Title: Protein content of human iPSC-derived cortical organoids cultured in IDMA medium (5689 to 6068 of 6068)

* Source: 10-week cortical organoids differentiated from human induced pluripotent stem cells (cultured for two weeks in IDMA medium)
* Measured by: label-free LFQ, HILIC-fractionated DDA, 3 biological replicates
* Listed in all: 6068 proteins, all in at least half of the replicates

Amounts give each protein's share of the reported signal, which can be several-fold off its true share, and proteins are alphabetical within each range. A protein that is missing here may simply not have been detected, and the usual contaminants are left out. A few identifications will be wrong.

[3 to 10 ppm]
* AACS
* ACAD11
* ADCYAP1R1
* AHNAK
* AKT2
* ALG13
* AMOTL2
* AQP4
* BRD7
* BRD8
* C3orf33
* CALCOCO1
* CCDC177
* CCDC32
* CD151
* CDK17
* CES2
* CHST12
* CHST14
* CLTCL1
* COMMD3-BMI1
* COMMD5
* CSNK1G1
* CUSTOS
* DCAF10
* DENND6A
* DNAAF5
* DOK4
* EMX1
* EP300
* FAM118A
* FAM200C
* FBXL2
* FBXO22
* GAL3ST3
* GAS6
* GATM
* GCAT
* GLCE
* GREM2
* GRN
* GTF2H1
* H0Y980 – Uncharacterized protein
* HACE1
* KCTD15
* LDB2
* LGI4
* LIPE
* LPCAT4
* LRRC4C
* LZTS3
* MAP3K10
* NDUFB2
* NEK9
* OSBP2
* OSBPL7
* PCDHAC2
* PKN2
* PLEKHJ1
* PMM1
* PRDM2
* PTRH1
* RAB40C
* RABIF
* RALGAPA2
* RBM28
* RBM45
* REPIN1
* RNF34
* RPP38
* SAP30L
* SDF4
* SERAC1
* SESN3
* SGPP1
* SLC33A1
* SLITRK3
* SLITRK4
* SMC5
* SNRK
* SNX13
* SNX16
* SPPL2A
* SRSF8
* TAF5L
* TENM2
* TOR2A
* TRIP13
* TRPM3
* UAP1L1
* URB1
* USP34
* USP35
* UXT
* YIPF4
* YPEL5
* ZNF445

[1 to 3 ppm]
* ABHD4
* ABLIM3
* AFF4
* AMOTL1
* ANKZF1
* AP4E1
* APOL2
* APPBP2
* APTX
* ARHGAP17
* ARHGEF40
* ASAP3
* ASIC1
* ATM
* ATRAID
* B4GALT3
* BBS1
* BBS7
* BHLHE22
* BMP1
* BRAT1
* BRF1
* C17orf75
* CA11
* CAMKK1
* CASC3
* CCDC120
* CCNT1
* CDCA7L
* CEBPZOS
* CEMIP2
* CEP57
* CEP68
* CEPT1
* CERS2
* CHGB
* CHUK
* CLEC16A
* CLK4
* CLP1
* CNST
* COQ10A
* COQ10B
* CRTC3
* CSGALNACT2
* CTDNEP1
* CWC25
* CXCL14
* CYBRD1
* DACH2
* DACT1
* DAGLA
* DCAF5
* DDX52
* DENND5B
* DGKH
* DHFR
* DHRS11
* DHX32
* DIPK1A
* DIXDC1
* DOC2B
* DPAGT1
* DROSHA
* DYRK1B
* ECD
* EIF4E3
* ELP6
* EPG5
* ESF1
* FAAH
* FBXO6
* FDX1
* FEM1B
* FNBP4
* FRMD4B
* FUCA2
* GABRA2
* GABRB1
* GAS1
* GDPGP1
* GFOD2
* GGA2
* GLRB
* GPATCH8
* GPN2
* GTDC1
* GYG2
* H1-6
* HAGHL
* HAUS6
* HELZ
* HLTF
* HMGCLL1
* IFT172
* INSR
* INTS6
* ITGB1BP1
* ITGB5
* ITPR2
* ITPR3
* JPH4
* JUND
* KAT5
* KATNA1
* KCTD13
* KEAP1
* KHK
* KIF26B
* KLHDC4
* KLHL42
* LOC728743
* LYRM2
* LYSMD2
* MAFG
* MAP3K20
* MAP4K2
* MAPK11
* MAPK12
* MARCHF1
* MCUB
* METAP1D
* METRN
* MIF4GD
* MKLN1
* MLIP
* MMP14
* MT-CYB
* MTHFD2L
* NBN
* NCAPG
* NCOR2
* NEDD1
* NEIL2
* NEK7
* NFRKB
* NGDN
* NLGN1
* NME6
* NMNAT3
* NMRAL1
* NOP10
* NPR3
* NPTXR
* NRDE2
* NSMCE1
* NTSR1
* NUB1
* NUDT8
* ORC2
* OTUD4
* OTUD7B
* OXNAD1
* PACSIN3
* PALD1
* PARP16
* PATZ1
* PCDHB15
* PCGF3
* PDE1B
* PEX12
* PFKFB3
* PHF23
* PIGU
* PLEKHA3
* PLP1
* POLR1B
* POLR1D
* POMGNT1
* POMT2
* PPAN
* PRKN
* PRMT8
* PTPRE
* R3HDM2
* RAD54L2
* RBMX2
* REXO4
* RGL2
* RGS20
* RNF150
* ROCK1
* RPP14
* RPS6KA4
* RRN3
* RTN2
* SAP30
* SBK1
* SCN4B
* SDAD1
* SDHAF1
* SDHAF2
* SEPSECS
* SERF2
* SERINC3
* SETD2
* SGSM3
* SH2B2
* SHFL
* SHISA9
* SIDT2
* SIKE1
* SLC12A5
* SLC12A6
* SLC17A8
* SLC1A5
* SLC25A32
* SLC25A53
* SLC35C1
* SLC66A2
* SLC6A11
* SMAD5
* SNX24
* SNX25
* SNX32
* SOAT1
* SORCS3
* SPATA2
* SPHK2
* SREBF2
* ST3GAL5
* STOX2
* TADA2B
* TAF4
* TAPBP
* TBC1D25
* TBC1D4
* TCEA2
* TDG
* TGFBR1
* TM7SF3
* TMEM104
* TMEM130
* TMEM135
* TMEM143
* TMEM38B
* TMEM94
* TMUB2
* TOR3A
* TPST1
* TRIM13
* TRIM16
* TSPYL4
* TTI1
* TTLL1
* TXNDC16
* TYW5
* UBE2S
* UBL3
* UHRF2
* UNC5A
* URB2
* USP38
* WDTC1
* WWOX
* YTHDC2
* ZBTB34
* ZFP3
* ZFYVE27
* ZGPAT
* ZNF385D
* ZNF644
* ZNF706
* ZNHIT2

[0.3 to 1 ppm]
* AP1AR
* ARNT2
* CCNC
* CDKN2C
* DSN1
* ENOX1
* FAM110A
* IFNGR1
* IGFBP3
* MANBAL
* MNAT1
* PAFAH1B2
* PNPLA3
* POLR1E
* RCBTB2
* SUCO
* TRAK1
* VRK3
* ZNF771